**PP_4197 Transcriptional regulator, GntR family, Pseudomonas putida [Q88FA1]**

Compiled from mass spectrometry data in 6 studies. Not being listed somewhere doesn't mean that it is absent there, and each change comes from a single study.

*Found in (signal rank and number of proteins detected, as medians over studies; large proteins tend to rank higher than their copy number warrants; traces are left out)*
• cultured cells  no. 1300 of 2100 (5 studies, 1100 to 1700)

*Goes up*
• isoprenol vs no isoprenol — Pseudomonas putida KT2440 strain HGL0496 cultured in M9 glucose medium — 2.9-fold (n=3)

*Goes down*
• L-malate added to D-alanine vs D-alanine alone — engineered Pseudomonas putida KT2440 strain grown in M9 minimal medium — 3.2-fold (n=3)